Title: Clostridioides difficile CD630_34490 Phosphosugar isomerase putative tagatose-6-phosphate ketose/aldose isomerase AgaS

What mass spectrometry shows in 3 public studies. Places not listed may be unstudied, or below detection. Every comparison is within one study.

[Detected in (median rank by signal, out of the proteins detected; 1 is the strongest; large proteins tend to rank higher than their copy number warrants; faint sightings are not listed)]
• cultured cells | no. 890 of 1300 (2 studies, 760 to 1000)
• cultured cells (Clostridioides difficile with Agathobacter rectalis) | no. 1100 of 1700 (1 study)

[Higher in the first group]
• co-culture with Agathobacter rectalis vs mono-culture, in Clostridioides difficile 630 grown anaerobically in mGAM medium: 1.6-fold (n=4)